**C53D6.7, Galectin in Caenorhabditis elegans**

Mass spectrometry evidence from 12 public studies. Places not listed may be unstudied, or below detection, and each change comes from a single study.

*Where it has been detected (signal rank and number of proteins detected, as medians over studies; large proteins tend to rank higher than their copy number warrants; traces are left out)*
whole body [rank 2200 of 5100 (4 studies, 1900 to 2300)]
whole organism [rank 2200 of 4500 (4 studies, 2100 to 2600)]
young adult [rank 2900 of 5200 (2 studies, 2400 to 3400)]
whole animal [rank 3000 of 5500 (2 studies, 2800 to 3300)]

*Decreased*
day 5 vs day 1 of adulthood, wild type — whole adult C. elegans worms — 3.1x (n=4)
day 15 vs day 1 of adulthood, wild type — whole adult C. elegans worms — 3.6x (n=4)
vhl-1(ok161) mutant vs wild type — young adult Caenorhabditis elegans worms — 2.7x (n=3)